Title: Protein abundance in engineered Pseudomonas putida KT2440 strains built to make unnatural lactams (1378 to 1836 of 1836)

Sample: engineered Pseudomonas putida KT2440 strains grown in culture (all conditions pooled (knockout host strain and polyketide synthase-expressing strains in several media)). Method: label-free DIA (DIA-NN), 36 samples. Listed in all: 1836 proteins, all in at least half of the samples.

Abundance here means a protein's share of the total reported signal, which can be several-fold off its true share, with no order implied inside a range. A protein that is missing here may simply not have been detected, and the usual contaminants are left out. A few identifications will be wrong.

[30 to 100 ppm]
symbol,protein_name
ABFPUB_001124,
aspC,Aspartate aminotransferase
astB,N-succinylarginine dihydrolase
bioF,8-amino-7-oxononanoate synthase
bioH,Biotin biosynthesis protein BioH
bolA,BolA protein
cadA-2,Cadmium translocating P-type ATPase
cdsA,Phosphatidate cytidylyltransferase
cmaX,CmaX protein
cyaY,Iron-sulfur cluster assembly protein CyaY
cysE,Serine O-acetyltransferase
dppF,"Dipeptide ABC transporter, ATP-binding protein"
epd,D-erythrose-4-phosphate dehydrogenase
estC,Carboxylesterase
exbB,Ferric siderophore transport system protein ExbB
fkpB,Peptidyl-prolyl cis-trans isomerase
fliA,RNA polymerase sigma factor FliA
fpvA,Outer membrane ferripyoverdine receptor
glgA,Glycogen synthase
gmk,Guanylate kinase
htpX,Protease HtpX
katE,Catalase
lnt,Apolipoprotein N-acyltransferase
maf-2,7-methyl-GTP pyrophosphatase
mcpQ,Methyl-accepting chemotaxis protein McpQ
murB,UDP-N-acetylenolpyruvoylglucosamine reductase
murU,N-acetylmuramate alpha-1-phosphate uridylyltransferase
mutM,Formamidopyrimidine-DNA glycosylase
nnrD,ADP-dependent (S)-NAD(P)H-hydrate dehydratase
nudC,NAD-capped RNA hydrolase NudC
opgH,Glucans biosynthesis glucosyltransferase H
orn,Oligoribonuclease
pdxH,Pyridoxine/pyridoxamine 5'-phosphate oxidase
plsB,Glycerol-3-phosphate acyltransferase
pncB,Nicotinate phosphoribosyltransferase
pntB,NAD(P) transhydrogenase subunit beta
PP_0103,Cytochrome c oxidase subunit 2
PP_0126,Cytochrome c4
PP_0128,Endonuclease/exonuclease/phosphatase domain-containing protein
PP_0262,Thioesterase putative domain-containing protein
PP_0283,"Amino acid ABC transporter, ATP-binding protein"
PP_0413,"Polyamine ABC transporter, permease protein"
PP_0501,NAD-dependent epimerase/dehydratase family protein
PP_0509,Uncharacterized protein
PP_0574,"DNA-binding response regulator, LuxR family"
PP_0584,Methyl-accepting chemotaxis transducer
PP_0586,Heavy metal translocating P-type ATPase
PP_0657,"Amino acid ABC transporter, periplasmic amino acid-binding protein, putative"
PP_0735,"Molybdopterin biosynthesis MoeB protein, putative"
PP_0756,Phospholipid/glycerol acyltransferase domain-containing protein
PP_0768,Response regulator/TPR domain protein
PP_0790,Inner membrane protein AmpE
PP_0820,"Acetyltransferase, GNAT family"
PP_0891,Lipid/polyisoprenoid-binding YceI-like domain-containing protein
PP_0919,ATPase
PP_0971,SnoaL-like domain-containing protein
PP_1120,Uncharacterized protein
PP_1146,Lipoprotein
PP_1201,Bacterial virulence domain-containing protein
PP_1459,CBS domain protein
PP_1695,"Sodium-solute symporter/sensory box histidine kinase/response regulator, putative"
PP_1737,ABC transporter
PP_1789,"Hydrolase, haloacid dehalogenase-like family"
PP_1821,Glutathione S-transferase family protein
PP_1842,"Glutamine amidotransferase, class I"
PP_1892,Dehydrogenase
PP_1958,Uncharacterized protein
PP_2016,DUF2797 domain-containing protein
PP_2081,Putative phosphoenolpyruvate synthase regulatory protein
PP_2130,"Soluble lytic transglycosylase, putative"
PP_2147,Peptidoglycan-binding protein CsiV
PP_2308,"Acyl-CoA thioesterase II, putative"
PP_2422,Alkyl hydroperoxide reductase AhpD
PP_2462,Lipoprotein
PP_2475,"Transcriptional regulator, TetR family"
PP_2533,D-isomer specific 2-hydroxyacid dehydrogenase family protein
PP_2545,"Trans-aconitate methyltransferase, putative"
PP_2575,Uncharacterized protein
PP_2739,"Sensory box protein, putative"
PP_2892,Translocation and assembly module subunit TamA
PP_2906,Histidine kinase
PP_2944,Histidine kinase
PP_3062,"Pyocin R2_PP, tail length determination protein, putative"
PP_3081,YbhB/YbcL family Raf kinase inhibitor-like protein
PP_3092,Type IV / VI secretion system DotU domain-containing protein
PP_3130,Uncharacterized protein
PP_3155,"Outer membrane ferric siderophore receptor, putative"
PP_3212,Rieske 2Fe-2S family protein
PP_3402,DUF1652 domain-containing protein
PP_3435,cyclic-guanylate-specific phosphodiesterase
PP_3445,DUF1173 domain-containing protein
PP_3623,Cytochrome c family protein
PP_3638,"Acyl-CoA dehydrogenase, putative"
PP_3651,Sensor histidine kinase/response regulator
PP_3787,Beta-ketoacyl-[acyl-carrier-protein] synthase III N-terminal domain-containing protein
PP_3922,"SohB protein, peptidase U7 family"
PP_3997,"Glycosyl transferase, putative"
PP_4035,"Transporter, NCS1 nucleoside transporter family"
PP_4199,"Lipoprotein, putative"
PP_4277,"Transcriptional regulator, GntR family"
PP_4285,5-hydroxyisourate hydrolase
PP_4286,Polysaccharide deacetylase family protein
PP_4295,"Transcriptional regulator, TetR family"
PP_4515,"Transcriptional regulator, MarR family"
PP_4542,"ABC transporter, ATP-binding protein/permease protein, putative"
PP_4579,"Transcriptional regulator, LysR family"
PP_4593,DUF465 domain-containing protein
PP_4633,SMc04008-like domain-containing protein
PP_4636,Beta-ketothiolase
PP_4799,"Muramoyltetrapeptide carboxypeptidase, putative"
PP_4933,Metal ABC transporter ATPase
PP_4940,Glycosyltransferase
PP_4950,Metalloprotease TldD/E C-terminal domain-containing protein
PP_4983,Flavin-containing monamine oxidase family protein
PP_4987,"Chemotaxis protein, putative"
PP_4988,"Type IV pili sensor histidine kinase/response regulator, PilL/ChpA fusion protein"
PP_5090,Cell division protein
PP_5100,dITP/XTP pyrophosphatase
PP_5120,Aldehyde dehydrogenase
PP_5147,"Hydrolase, haloacid dehalogenase-like family"
PP_5173,RND efflux transporter
PP_5174,"Efflux membrane fusion protein, RND family"
PP_5202,Cell division protein ZapA
PP_5293,Orotate phosphoribosyltransferase
PP_5350,"Transcriptional regulator, RpiR family"
queF,NADPH-dependent 7-cyano-7-deazaguanine reductase
rbsB,"Ribose ABC transporter, periplasmic ribose-binding protein"
rimM,Ribosome maturation factor RimM
rlmG,Ribosomal RNA large subunit methyltransferase G
rnc,Ribonuclease 3
rppH,RNA pyrophosphohydrolase
rsmJ,Ribosomal RNA small subunit methyltransferase J
ruvA,Holliday junction branch migration complex subunit RuvA
sspB,Stringent starvation protein B
thiI,tRNA sulfurtransferase
thiO,Glycine oxidase
trmB,tRNA (guanine-N(7)-)-methyltransferase
trmJ,tRNA (cytidine/uridine-2'-O-)-methyltransferase TrmJ
ttg2B,"Toluene tolerance ABC efflux transporter, permease"
ttgC,Probable efflux pump outer membrane protein TtgC
uhpA,DNA-binding response regulator UhpA

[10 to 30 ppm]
symbol,protein_name
ABFPUB_002453,
aer-2,Aerotaxis receptor Aer-2
aguA,Agmatine deiminase
algZ,Alginate biosynthesis transcriptional activator
allA,Ureidoglycolate lyase
apaG,Protein ApaG
aroK,Shikimate kinase
aroQ1,3-dehydroquinate dehydratase 1
atoB,Acetyl-CoA acetyltransferase
braG,"Branched-chain amino acid ABC transporter, ATP-binding protein"
ccoN-2,"Cytochrome c oxidase, cbb3-type, subunit I"
cheY,Chemotaxis protein CheY
coaE,Dephospho-CoA kinase
cpoB,Cell division coordinator CpoB
cysQ,"3'(2'),5'-bisphosphate nucleotidase"
emrA,Multidrug efflux MFS membrane fusion protein
envZ,Histidine kinase
erpA,Iron-sulfur cluster insertion protein ErpA
est,Esterase
flgF,Flagellar basal-body rod protein FlgF
flgG,Flagellar basal-body rod protein FlgG
flhF,Flagellar biosynthetic protein FlhF
fruA,"Phosphotransferase system, fructose-specific IIBC component"
ftsK,DNA translocase FtsK
galE,UDP-glucose-4-epimerase
gatC,Aspartyl/glutamyl-tRNA(Asn/Gln) amidotransferase subunit C
gcdH,Glutaryl-CoA dehydrogenase
glxR,2-hydroxy-3-oxopropionate reductase
glyA1,Serine hydroxymethyltransferase 1
gmhB,"D-glycero-beta-D-manno-heptose-1,7-bisphosphate 7-phosphatase"
greB,Transcription elongation factor GreB
hemA,Glutamyl-tRNA reductase
hisH,Imidazole glycerol phosphate synthase subunit HisH
hmgA,"Homogentisate 1,2-dioxygenase"
hyi,Hydroxypyruvate isomerase
iscA,Iron-binding protein IscA
ispA,Geranyltranstransferase
ispF,"2-C-methyl-D-erythritol 2,4-cyclodiphosphate synthase"
lolE,"Lipoprotein releasing system, permease protein"
lpdV,Dihydrolipoyl dehydrogenase
lpxB,Lipid-A-disaccharide synthase
lrp,Leucine-responsive regulatory protein
maf-1,dTTP/UTP pyrophosphatase
mdh,Probable malate dehydrogenase
mexT,Transcriptional regulator MexT
mgtE,Magnesium transporter MgtE
mioC,MioC protein
mrcB,Penicillin-binding protein 1B
nadD,Probable nicotinate-nucleotide adenylyltransferase
nhaA2,Na(+)/H(+) antiporter NhaA 2
nicR,HTH-type transcriptional repressor NicR
nth,Endonuclease III
pdxA,4-hydroxythreonine-4-phosphate dehydrogenase
pfpI,Protease PfpI
pfrA,Transcriptional regulator PfrA
pgi1,Glucose-6-phosphate isomerase 1
phnX,Phosphonoacetaldehyde hydrolase
phrB,Deoxyribodipyrimidine photolyase
pilG,Type IV pili response regulator PilG
potI,"Putrescine ABC transporter, permease protein"
PP_0019,Uncharacterized protein
PP_0030,Histidine kinase
PP_0122,DUF2782 domain-containing protein
PP_0159,CAIB/BAIF family protein
PP_0165,GGDEF domain protein
PP_0226,"Cysteine ABC transporter, permease protein, putative"
PP_0294,"Glycine betaine/L-proline ABC transporter, ATP-binding subunit"
PP_0299,Uncharacterized protein
PP_0345,"Heptose kinase WapP, putative"
PP_0386,Sensory box protein
PP_0408,Hydrolase or acyltransferase
PP_0409,Histidine kinase
PP_0521,Uncharacterized protein
PP_0536,Hemerythrin-like domain-containing protein
PP_0594,"Transcriptional regulator, TetR family"
PP_0599,PqiB family protein
PP_0616,"Branched-chain amino acid ABC transporter, ATP binding protein"
PP_0707,"Membrane protein, putative"
PP_0738,Conserved domain protein
PP_0803,"Protein secretion ABC efflux system, membrane fusion protein"
PP_0841,Rrf2 family protein
PP_0938,YhdP central domain-containing protein
PP_0956,"Phosphatase, YrbI family"
PP_1056,"Iron-chelator utilization protein, putative"
PP_1058,peptidoglycan glycosyltransferase
PP_1078,"ABC transporter, ATP-binding protein, putative"
PP_1128,OmpA family protein
PP_1135,Uncharacterized protein
PP_1142,DUF2288 domain-containing protein
PP_1289,UPF0246 protein PP_1289
PP_1373,Low-affinity inorganic phosphate transporter
PP_1398,Flavin reductase like domain-containing protein
PP_1418,"Tricarboxylate transport protein TctC, putative"
PP_1453,MutT/nudix family protein
PP_1475,CAIB/BAIF family protein
PP_1492,Sensor histidine kinase/response regulator
PP_1497,"Transcriptional regulator, TetR family"
PP_1498,"Lipoprotein, putative"
PP_1526,"Beta-(1-3)-glucosyl transferase, putative"
PP_1628,CinA domain protein
PP_1661,"Dehydrogenase subunit, putative"
PP_1715,DUF1232 domain-containing protein
PP_1878,Uncharacterized protein
PP_1898,MotA/TolQ/ExbB proton channel family protein
PP_1899,ExbD/TolR family protein
PP_1941,HTH tetR-type domain-containing protein
PP_1964,"Deoxynucleotide monophosphate kinase, putative"
PP_2019,"Membrane protein, putative"
PP_2049,"Alcohol dehydrogenase, iron-containing"
PP_2125,Probable lipid kinase YegS-like
PP_2172,Glycine-rich protein
PP_2182,ProQ/FinO domain-containing protein
PP_2206,"Peptidase, U32 family"
PP_2216,Acyl-CoA dehydrogenase family protein
PP_2296,MarR family transcriptional regulator
PP_2318,"Lipase, GDSL family"
PP_2326,Universal stress protein family
PP_2332,Retropepsin-like aspartic endopeptidase domain-containing protein
PP_2344,Patatin-like phospholipase family protein
PP_2381,Conserved domain protein
PP_2449,SPOR domain-containing protein
PP_2491,ThiJ/PfpI family protein
PP_2542,"Transcriptional regulator, GntR family"
PP_2577,PqiB family protein
PP_2583,"Acetyltransferase, GNAT family"
PP_2601,"Transcriptional regulator, IclR family"
PP_2647,Major facilitator family transporter
PP_2652,"Hydratase/decarboxylase, putative"
PP_2806,"Transcriptional regulator, TetR family"
PP_2884,"Transcriptional regulator, putative"
PP_2887,Catalase-related peroxidase
PP_2893,Translocation and assembly module TamB C-terminal domain-containing protein
PP_2934,Dienelactone hydrolase
PP_2936,"ABC transporter, ATP-binding protein"
PP_2942,Response regulator
PP_2945,Sensor histidine kinase/response regulator
PP_3014,Lipoprotein
PP_3024,ATP-binding protein
PP_3088,ImpA N-terminal domain-containing protein
PP_3120,"Oxidoreductase, aldo/keto reductase family"
PP_3122,"CoA-transferase, subunit A, putative"
PP_3125,"Transcriptional regulator, Cro/CI family"
PP_3131,O-antigen ligase-related domain-containing protein
PP_3135,"Glycosyl transferase, putative"
PP_3170,"Transcriptional regulator, LysR family"
PP_3174,"Oxidoreductase, putative"
PP_3190,Ornithine cyclodeaminase/mu-crystallin family protein
PP_3227,"Transcriptional regulator, LysR family"
PP_3248,Dyp-type peroxidase family protein
PP_3290,Universal stress protein family
PP_3397,Tandem-95 repeat protein
PP_3401,Uncharacterized protein
PP_3414,Methyl-accepting chemotaxis transducer/sensory box protein
PP_3444,Glyoxalase family protein
PP_3478,"Secretion protein, putative"
PP_3504,DUF1652 domain-containing protein
PP_3567,"Transcriptional regulator, LysR family"
PP_3591,"Malate dehydrogenase, putative"
PP_3613,L-sorbosone dehydrogenase
PP_3621,"Isoquinoline 1-oxidoreductase, alpha subunit, putative"
PP_3629,PhnB-like domain-containing protein
PP_3699,Uncharacterized protein
PP_3706,ATP-grasp fold RimK-type domain-containing protein
PP_3707,DUF6602 domain-containing protein
PP_3757,Response regulator
PP_3824,Lipoprotein
PP_3825,DUF1883 domain-containing protein
PP_3827,Nitronate monooxygenase
PP_3923,Phosphoglycerate mutase family protein
PP_3968,Histidine kinase
PP_4017,JmjC domain-containing protein
PP_4115,Uncharacterized protein
PP_4163,DUF4892 domain-containing protein
PP_4173,Histidine kinase
PP_4197,"Transcriptional regulator, GntR family"
PP_4268,Nucleoid-associated protein PP_4268
PP_4289,Cytochrome c domain-containing protein
PP_4308,"Transcriptional regulator, AsnC family"
PP_4313,Peptidyl-prolyl cis-trans isomerase
PP_4377,"Flagellin FlaG, putative"
PP_4460,"Transcriptional regulator, LysR family"
PP_4555,YCII-related domain-containing protein
PP_4562,Uncharacterized protein
PP_4582,Uncharacterized protein
PP_4643,Xanthine/uracil permease family protein
PP_4689,"Heme/hemin ABC transporter, periplasmic heme/hemin-binding protein"
PP_4738,Uncharacterized protein
PP_4748,"Amino acid ABC transporter, periplasmic amino acid-binding protein"
PP_4769,NYN domain-containing protein
PP_4775,Glycine zipper family protein
PP_4785,Sel1 repeat family protein
PP_4824,Sensor histidine kinase/response regulator
PP_4844,"Branched-chain amino acid ABC transporter, ATP-binding protein, putative"
PP_4855,Osmotically-inducible lipoprotein OsmE
PP_4932,D-arabinose 1-dehydrogenase
PP_4938,"Glycosyl transferase, putative"
PP_4942,GNAT family N-acetyltransferase
PP_4949,TldD/PmbA family protein
PP_4971,Membrane-bound lytic murein transglycosylase A
PP_4985,Ribosomal RNA small subunit methyltransferase E
PP_5012,Ubiquinone biosynthesis accessory factor UbiJ
PP_5023,"Amino acid ABC transporter, permease protein"
PP_5051,Uncharacterized protein
PP_5094,Pyridoxal phosphate homeostasis protein
PP_5101,"Oxygen-independent coproporphyrinogen III oxidase, putative"
PP_5126,HDOD domain-containing protein
PP_5134,G domain-containing protein
PP_5152,SdiA-regulated domain-containing protein
PP_5203,5-formyltetrahydrofolate cyclo-ligase
PP_5205,EVE domain-containing protein
PP_5207,"ABC transporter, ATP-binding protein/permease protein, putative"
PP_5226,"Lipoprotein, Lppl family"
PP_5300,"Transcriptional regulator, LysR family"
PP_5305,Epimerase/dehydratase-related protein
PP_5378,Cytochrome c family protein
pxpA2,5-oxoprolinase subunit A 2
radA,DNA repair protein radA
rbsR,Ribose operon repressor
rlmE,Ribosomal RNA large subunit methyltransferase E
rlmH,Ribosomal RNA large subunit methyltransferase H
rlmN,Dual-specificity RNA methyltransferase RlmN
rnk,Nucleoside diphosphate kinase regulator
rnt,Ribonuclease T
rpsO,Small ribosomal subunit protein uS15
rubB,Rubredoxin reductase
ruvB,Holliday junction branch migration complex subunit RuvB
sbcB,Exodeoxyribonuclease I
smpB,SsrA-binding protein
soxA,"Sarcosine oxidase, alpha subunit"
tolA,Biopolymer transport protein TolA
trhO,tRNA uridine(34) hydroxylase
trxC,Thioredoxin 2
tsaD,tRNA N6-adenosine threonylcarbamoyltransferase
ttcA,tRNA-cytidine(32) 2-sulfurtransferase
ubiH,2-octaprenyl-6-methoxyphenyl hydroxylase
xdhA,"Xanthine dehydrogenase, XdhA subunit"
xenA,Xenobiotic reductase A
xenB,Xenobiotic reductase B
xseB,Exodeoxyribonuclease 7 small subunit
ydiU,Protein nucleotidyltransferase YdiU
zwf-2,Glucose-6-phosphate 1-dehydrogenase
zwf-3,Glucose-6-phosphate 1-dehydrogenase

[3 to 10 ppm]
gene,name
bdhA,3-hydroxybutyrate dehydrogenase
birA,Bifunctional ligase/repressor BirA
bkdA1,"2-oxoisovalerate dehydrogenase, alpha subunit"
dctA,C4-dicarboxylate transport protein
dctD,C4-dicarboxylate transport transcriptional regulatory protein
dnaB,Replicative DNA helicase
ispE,4-diphosphocytidyl-2-C-methyl-D-erythritol kinase
kdpD,Histidine kinase
kdpE,Transcriptional regulatory protein KdpE
ku,Non-homologous end joining protein Ku
mltB,Membrane-bound lytic murein transglycosylase B
modR,Molybdate transport regulator
mutL,DNA mismatch repair protein MutL
nicX,"2,5-dihydroxypyridine 5,6-dioxygenase"
nuoK,NADH-quinone oxidoreductase subunit K
pdxY,Pyridoxal kinase PdxY
PP_0086,Dodecin flavoprotein
PP_0142,"ABC transporter, permease protein, putative"
PP_0196,"ABC transporter, ATP-binding protein, putative"
PP_0285,Probable Fe(2+)-trafficking protein
PP_0353,Exonuclease
PP_0544,Ethanolamine transporter
PP_0595,"Transcriptional regulator, LysR family"
PP_0694,Chromosome partitioning protein
PP_0769,Sensor histidine kinase
PP_0772,Metallo-beta-lactamase family protein
PP_0804,"Protein secretion ABC efflux system, permease and ATP-binding protein"
PP_0997,Sigma-54 dependent transcriptional regulator/sensory box protein
PP_1359,Membrane protein FxsA
PP_1458,Metabolite-proton symporter
PP_1491,CheW domain protein
PP_1659,Cytochrome C
PP_1819,Methyl-accepting chemotaxis transducer
PP_1967,"Deoxyribonuclease, TatD family"
PP_2197,Lipoprotein
PP_2254,"Transcriptional regulator, GntR family"
PP_2345,PepSY domain-containing protein
PP_2354,Sensory box histidine kinase/response regulator
PP_2379,Sco1/SenC family protein
PP_2436,"Transcriptional regulator, LysR family"
PP_2447,Peptidase C39 family protein
PP_2460,Inosine-uridine preferring nucleoside hydrolase
PP_2507,"Oxidoreductase, short-chain dehydrogenase/reductase family"
PP_2568,Ring-cleaving dioxygenase
PP_2709,"Long-chain-fatty-acid--CoA ligase, putative"
PP_2941,Abasic site processing protein
PP_3090,OmpA domain protein
PP_3102,Tsi6 domain-containing protein
PP_3191,Threonine dehydratase family protein
PP_3237,Universal stress protein family
PP_3241,DUF4142 domain-containing protein
PP_3300,"Transcriptional regulator, tetR family"
PP_3562,Cell wall hydrolase SleB domain-containing protein
PP_3924,SCP2 domain-containing protein
PP_4002,"ATPase, AAA family"
PP_4154,"ThrB family protein/aminotransferase, class III"
PP_4508,"Transcriptional regulator, AraC family"
PP_4574,VWA domain-containing protein
PP_4589,D-isomer specific 2-hydroxyacid dehydrogenase family protein
PP_4732,Coenzyme Q-binding protein COQ10 START domain-containing protein
PP_4753,"N-methylproline demethylase, putative"
PP_5160,DUF2059 domain-containing protein
PP_5337,"Transcriptional regulator, LysR family"
PP_5391,Uncharacterized protein
proP,Proline/betaine MFS transporter
rbsK,Ribokinase
recB,RecBCD enzyme subunit RecB
recG,ATP-dependent DNA helicase RecG
speB,Agmatinase

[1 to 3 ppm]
gene_name,name
aat,Leucyl/phenylalanyl-tRNA--protein transferase
fdxA,Ferredoxin 1
PP_0180,Cytochrome c family protein
PP_0225,"Cysteine ABC transporter, ATP-binding protein, putative"
PP_1144,GGDEF domain protein
PP_2053,DUF3144 domain-containing protein
PP_3104,Uncharacterized protein